Bos taurus NDC1, Nucleoporin NDC1 [A0A3Q1M337]

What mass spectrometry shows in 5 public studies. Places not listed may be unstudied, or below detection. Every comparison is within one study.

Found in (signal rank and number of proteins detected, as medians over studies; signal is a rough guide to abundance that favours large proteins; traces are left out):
embryo; no. 200 of 1700 (1 study)
8-12 cell embryo; no. 250 of 1600 (1 study)
4-6 cell embryo; no. 270 of 1600 (1 study)
oocytes; no. 570 of 840 (1 study)
blastocyst; no. 1100 of 2000 (1 study)
sperm; no. 1600 of 2500 (1 study)
myoblasts; no. 2800 of 4800 (1 study)

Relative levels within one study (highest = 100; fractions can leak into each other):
8-12 cell embryo 100, 4-6 cell embryo 94, blastocyst 27

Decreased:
pools of 4 in vivo-developed embryos from Holstein donor cows | blastocyst vs 8-12 cell stage | 5.5x (n=4)